== Glycine max GLYMA_17G109500 – Uncharacterized protein [A0A0R0FB49] ==

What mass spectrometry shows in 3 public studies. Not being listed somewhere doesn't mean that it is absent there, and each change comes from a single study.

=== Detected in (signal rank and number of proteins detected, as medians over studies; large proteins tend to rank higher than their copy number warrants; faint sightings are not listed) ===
* root — rank 2300 of 5500 (1 study)
* alternative protein food — rank 2300 of 4300 (1 study)
* leaf — rank 3200 of 7200 (1 study)